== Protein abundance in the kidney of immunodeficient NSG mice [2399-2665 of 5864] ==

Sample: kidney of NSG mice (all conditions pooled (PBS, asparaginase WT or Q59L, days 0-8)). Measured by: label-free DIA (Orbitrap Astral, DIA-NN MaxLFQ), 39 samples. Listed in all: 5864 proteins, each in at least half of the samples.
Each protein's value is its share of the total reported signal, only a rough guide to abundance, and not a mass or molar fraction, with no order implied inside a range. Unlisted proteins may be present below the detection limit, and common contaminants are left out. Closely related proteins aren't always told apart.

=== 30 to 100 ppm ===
Iron-sulfur clusters transporter ABCB7, mitochondrial (Abcb7); Palmitoyl-protein thioesterase ABHD10, mitochondrial (Abhd10); Cytosolic acyl coenzyme A thioester hydrolase (Acot7); Acyl-coenzyme A thioesterase 8 (Acot8); Medium-chain acyl-CoA ligase ACSF2, mitochondrial (Acsf2); Acyl-CoA synthetase short-chain family member 3, mitochondrial (Acss3); Adenylosuccinate synthetase isozyme 1 (Adss1); Aftiphilin (Aftph); Protein argonaute-1 (Ago1); Ferroptosis suppressor protein 1 (Aifm2); A-kinase anchor protein 9 (Akap9); Aldo-keto reductase family 1 member C13 (Akr1c13); Dolichyl-phosphate beta-glucosyltransferase (Alg5); Ankyrin repeat domain-containing protein 17 (Ankrd17); Diamine oxidase [copper-containing] (Aoc1); ADP-ribosylation factor GTPase-activating protein 3 (Arfgap3); ADP-ribosylation factor-like protein 2 (Arl2); Ubiquitin-like-conjugating enzyme ATG3 (Atg3); V-type proton ATPase subunit C 2 (Atp6v1c2); Ataxin-10 (Atxn10); Ataxin-2 (Atxn2); Ataxin-2-like protein (Atxn2l); BPTF-associated chromatin complex component 1 (Bacc1); BAG family molecular chaperone regulator 3 (Bag3); Large proline-rich protein BAG6 (Bag6); BRCA2 and CDKN1A-interacting protein (Bccip); B-cell lymphoma/leukemia 10 (Bcl10); Bcl-2-like protein 13 (Bcl2l13); Transcription factor BTF3 homolog 4 (Btf3l4).
C4b-binding protein (C4bpa); Complement component C8 beta chain (C8b); Cysteine--tRNA ligase, cytoplasmic (Cars1); Peripheral plasma membrane protein CASK (Cask); Caspase-6 (Casp6); Cell cycle and apoptosis regulator protein 2 (Ccar2); Serine/threonine-protein kinase MRCK alpha (Cdc42bpa); Cyclin-dependent kinase inhibitor 1B (Cdkn1b); Centrin-2 (Cetn2); Chromodomain-helicase-DNA-binding protein 4 (Chd4); Calcium homeostasis endoplasmic reticulum protein (Cherp); Claudin-2 (Cldn2); CAP-Gly domain-containing linker protein 2 (Clip2); CCR4-NOT transcription complex subunit 3 (Cnot3); Collagen alpha-1(XII) chain (Col12a1); COMM domain-containing protein 3 (Commd3); COMM domain-containing protein 5 (Commd5); COMM domain-containing protein 7 (Commd7); Cytoplasmic polyadenylation element-binding protein 4 (Cpeb4); Exportin-2 (Cse1l); Cytokine receptor common subunit beta (Csf2rb); Beta-catenin-like protein 1 (Ctnnbl1); CTP synthase 1 (Ctps1); Cullin-2 (Cul2); Cullin-5 (Cul5); Cytochrome P450 4A10 (Cyp4a10); mRNA-decapping enzyme 1A (Dcp1a); Nucleolar RNA helicase 2 (Ddx21); ATP-dependent RNA helicase DDX42 (Ddx42).
Short-chain dehydrogenase/reductase 3 (Dhrs3); Disco interacting protein 2 homolog C (Dip2c); DnaJ homolog subfamily B member 1 (Dnajb1); DnaJ homolog subfamily C member 1 (Dnajc1); 5-hydroxymethyl-dUMP N-hydrolase (Dnph1); Dolichol-phosphate mannosyltransferase subunit 1 (Dpm1); Dihydropyrimidinase-related protein 3 (Dpysl3); Translation initiation factor eIF2B subunit gamma (Eif2b3); Erbin (Erbin); Fatty-acid amide hydrolase 1 (Faah); FAS-associated factor 2 (Faf2); Pre-mRNA 3'-end-processing factor FIP1 (Fip1l1); Peptidyl-prolyl cis-trans isomerase FKBP9 (Fkbp9); Flotillin-2 (Flot2); Fragile X messenger ribonucleoprotein 1 (Fmr1); Formimidoyltransferase-cyclodeaminase (Ftcd); FUN14 domain-containing protein 2 (Fundc2); Guanidinoacetate N-methyltransferase (Gamt); H/ACA ribonucleoprotein complex subunit 1 (Gar1); Stalled ribosome sensor GCN1 (Gcn1); Glutamine--fructose-6-phosphate aminotransferase [isomerizing] 1 (Gfpt1); Glutaredoxin-related protein 5, mitochondrial (Glrx5); Glucosamine 6-phosphate N-acetyltransferase (Gnpnat1); Neuronal membrane glycoprotein M6-a (Gpm6a); Guanylate kinase (Guk1); Histone H1.1 (H1-1); Hepatocyte nuclear factor 4-alpha (Hnf4a); GTPase HRas (Hras); Heat shock factor-binding protein 1 (Hsbp1).
Heat shock 70 kDa protein 13 (Hspa13); Heat shock 70 kDa protein 14 (Hspa14); NF-kappa-B essential modulator (Ikbkg); Phosphatidylinositide phosphatase SAC2 (Inpp5f); Importin-5 (Ipo5); KN motif and ankyrin repeat domain-containing protein 3 (Kank3); Lysine-specific histone demethylase 1A (Kdm1a); Lipid droplet-associated hydrolase (Ldah); LIM and calponin homology domains-containing protein 1 (Limch1); LLGL scribble cell polarity complex component 2 (Llgl2); VIP36-like protein (Lman2l); Lactoperoxidase (Lpo); Prolow-density lipoprotein receptor-related protein 1 (Lrp1); Leucine-rich repeat flightless-interacting protein 2 (Lrrfip2); Cation-dependent mannose-6-phosphate receptor (M6pr); Protein mago nashi homolog 2 (Magohb); Alpha-mannosidase 2C1 (Man2c1); Beta-mannosidase (Manba); Microtubule-associated protein 1S (Map1s); Ensconsin (Map7); Mitogen-activated protein kinase 3 (Mapk3); Mannose-binding protein C (Mbl2); Calcium uniporter protein, mitochondrial (Mcu); Protein MEMO1 (Memo1); Microfibrillar-associated protein 1A (Mfap1a/Mfap1b); Migration and invasion enhancer 1 (Mien1); Molybdopterin synthase catalytic subunit (Mocs2); Mitochondrial pyruvate carrier 2 (Mpc2); Large ribosomal subunit protein uL1m (Mrpl1).
Large ribosomal subunit protein bL27m (Mrpl27); Large ribosomal subunit protein uL3m (Mrpl3); Large ribosomal subunit protein mL46 (Mrpl46); Large ribosomal subunit protein mL65 (Mrps30); Metastasis-associated protein MTA2 (Mta2); Mitochondrial fission process protein 1 (Mtfp1); Myb-binding protein 1A (Mybbp1a); Myosin light chain 6B (Myl6b); Unconventional myosin-Ib (Myo1b); N-alpha-acetyltransferase 50 (Naa50); Glutamine-dependent NAD(+) synthetase (Nadsyn1); Alpha-N-acetylglucosaminidase (Naglu); Nicotinate phosphoribosyltransferase (Naprt); Nuclear autoantigenic sperm protein (Nasp); SH2/SH3 adapter protein Nck1 (Nck1); Nck-associated protein 1 (Nckap1); Nuclear receptor coactivator 7 (Ncoa7); NADH dehydrogenase [ubiquinone] 1 alpha subcomplex subunit 2 (Ndufa2); Complex I intermediate-associated protein 30, mitochondrial (Ndufaf1); NADH dehydrogenase [ubiquinone] 1 beta subcomplex subunit 1 (Ndufb1); Adaptin ear-binding coat-associated protein 1 (Necap1); Nectin-3 (Nectin3); E3 ubiquitin-protein ligase NHLRC1 (Nhlrc1); NHL repeat-containing protein 3 (Nhlrc3); N-myc-interactor (Nmi); Nucleolar and coiled-body phosphoprotein 1 (Nolc1); Nucleolar protein 56 (Nop56); Nardilysin (Nrdc); 5'-nucleotidase (Nt5e).
Iron-sulfur cluster transfer protein NUBPL (Nubpl); Cleavage and polyadenylation specificity factor subunit 5 (Nudt21); Nuclear pore complex protein Nup54 (Nup54); Nuclear pore glycoprotein p62 (Nup62); Oxysterol-binding protein-related protein 3 (Osbpl3); Oxysterol-binding protein-related protein 6 (Osbpl6); Oxysterol-binding protein-related protein 9 (Osbpl9); Protein kinase C and casein kinase II substrate protein 3 (Pacsin3); Polyadenylate-binding protein-interacting protein 1 (Paip1); Protein PALS1 (Pals1); Peroxisomal N(1)-acetyl-spermine/spermidine oxidase (Paox); Protocadherin beta-14 (Pcdhb14); Prenylcysteine oxidase 1 (Pcyox1); Programmed cell death protein 6 (Pdcd6); [Pyruvate dehydrogenase (acetyl-transferring)] kinase isozyme 1, mitochondrial (Pdk1); Pyridoxal-dependent decarboxylase domain-containing protein 1 (Pdxdc1); Peroxisomal membrane protein PEX14 (Pex14); Peroxisomal biogenesis factor 3 (Pex3); Pyroglutamyl-peptidase 1 (Pgpep1); Phosphatidylinositol 4,5-bisphosphate 3-kinase catalytic subunit beta isoform (Pik3cb); Phosphatidylinositol 5-phosphate 4-kinase type-2 alpha (Pip4k2a); Putative phospholipase B-like 2 (Plbd2); 1-phosphatidylinositol 4,5-bisphosphate phosphodiesterase beta-3 (Plcb3); 5'-3' exonuclease PLD4 (Pld4); Pleckstrin homology domain-containing family F member 1 (Plekhf1); Phospholipid phosphatase 3 (Plpp3); Ppfia1 protein (Ppfia1); Periplakin (Ppl); Protein phosphatase methylesterase 1 (Ppme1).
E3 ubiquitin-protein ligase PPP1R11 (Ppp1r11); Calcineurin subunit B type 1 (Ppp3r1); Serine/threonine-protein phosphatase 5 (Ppp5c); Serine/threonine-protein phosphatase 6 regulatory subunit 3 (Ppp6r3); cAMP-dependent protein kinase type I-alpha regulatory subunit (Prkar1a); Protein kinase C delta type (Prkcd); Hydroxyproline dehydrogenase (Prodh2); Phosphoribosyl pyrophosphate synthase-associated protein 2 (Prpsap2); Prostamide/prostaglandin F synthase (Prxl2b); Proteasome subunit beta type-8 (Psmb8); Small ribosomal subunit protein mS39 (Ptcd3); Prostaglandin G/H synthase 1 (Ptgs1); Peroxisomal membrane protein 2 (Pxmp2); Uncharacterized protein C1orf50 homolog (Q5EBG8); Uncharacterized protein C1orf198 homolog (Q8C3W1); Protein C19orf12 homolog (Q8WUR0); KH domain-containing RNA-binding protein QKI (Qki); Rab11 family-interacting protein 3 (Rab11fip3); Ras-related protein Rab-37 (Rab37); Geranylgeranyl transferase type-2 subunit alpha (Rabggta); Rab-like protein 6 (Rabl6); RNA-binding protein Raly (Raly); Reticulocalbin-1 (Rcn1); CapZ-interacting protein (Rcsd1); Receptor expression-enhancing protein 6 (Reep6); Protein RER1 (Rer1); Transforming protein RhoA (Rhoa); E3 ubiquitin-protein ligase RNF114 (Rnf114); Rho-associated protein kinase 1 (Rock1).
Replication protein A 32 kDa subunit (Rpa2); Ribose-5-phosphate isomerase (Rpia); Large ribosomal subunit protein eL20 (Rpl18a); Small ribosomal subunit protein eS24 (Rps24); Ras-related GTP-binding protein A (Rraga); Ras-related protein R-Ras (Rras); Scaffold attachment factor B2 (Safb2); Spliceosome associated factor 3, U4/U6 recycling protein (Sart3); Protein SCO1 homolog, mitochondrial (Sco1); Stromal cell-derived factor 2-like protein 1 (Sdf2l1); 45 kDa calcium-binding protein (Sdf4); O-phosphoseryl-tRNA(Sec) selenium transferase (Sepsecs); Protein Z-dependent protease inhibitor (Serpina10); Heparin cofactor 2 (Serpind1); Secreted frizzled-related protein 1 (Sfrp1); Endophilin-B1 (Sh3glb1); Endophilin-B2 (Sh3glb2); Shootin-1 (Shtn1); NAD-dependent protein deacetylase sirtuin-2 (Sirt2); Organic cation/carnitine transporter 2 (Slc22a5); Mitochondrial carnitine/acylcarnitine carrier protein (Slc25a20); Sodium- and chloride-dependent taurine transporter (Slc6a6); SWI/SNF-related matrix-associated actin-dependent regulator of chromatin subfamily D member 2 (Smarcd2); Structural maintenance of chromosomes protein 1A (Smc1a); U5 small nuclear ribonucleoprotein 40 kDa protein (Snrnp40); Serine palmitoyltransferase 2 (Sptlc2); Double-stranded RNA-binding protein Staufen homolog 1 (Stau1); Serine/threonine-protein kinase 3 (Stk3); Dolichyl-diphosphooligosaccharide--protein glycosyltransferase subunit STT3B (Stt3b).
SURP and G-patch domain-containing protein 1 (Sugp1); Transcription elongation factor SPT5 (Supt5h); Transforming acidic coiled-coil-containing protein 2 (Tacc2); Mitochondrial import inner membrane translocase subunit Tim21 (Timm21); TATA element modulatory factor (Tmf1); Thioredoxin-related transmembrane protein 1 (Tmx1); Tumor protein D53 (Tpd52l1); Tumor necrosis factor receptor type 1-associated DEATH domain protein (Tradd); Trafficking protein particle complex subunit 2-like protein (Trappc2l); Trafficking protein particle complex subunit 4 (Trappc4); E3 ubiquitin/ISG15 ligase TRIM25 (Trim25); Thyroid hormone receptor interactor 11 (Trip11); CCA tRNA nucleotidyltransferase 1, mitochondrial (Trnt1); Transient receptor potential cation channel subfamily V member 4 (Trpv4); Splicing factor U2AF 35 kDa subunit (U2af1); Ubiquitin-like modifier-activating enzyme 5 (Uba5); SUMO-conjugating enzyme UBC9 (Ube2i); Ubiquitin-fold modifier-conjugating enzyme 1 (Ufc1); E3 UFM1-protein ligase 1 (Ufl1); UDP-glucuronosyltransferase 2B17 (Ugt2b17); Ubiquitin carboxyl-terminal hydrolase 4 (Usp4); Ubiquitin carboxyl-terminal hydrolase 8 (Usp8); Valine--tRNA ligase (Vars1); Vacuolar protein sorting-associated protein 37C (Vps37c); Vesicle transport through interaction with t-SNAREs homolog 1A (Vti1a); WW domain-binding protein 11 (Wbp11); WD repeat domain 36 (Wdr36); Methylosome protein WDR77 (Wdr77); Serine/threonine-protein kinase WNK1 (Wnk1).
Xanthine dehydrogenase/oxidase (Xdh); Tyrosine--tRNA ligase, mitochondrial (Yars2); Y-box-binding protein 1 (Ybx1); Y-box-binding protein 3 (Ybx3); Protein archease (Zbtb8os); Zinc finger CCHC domain-containing protein 8 (Zcchc8).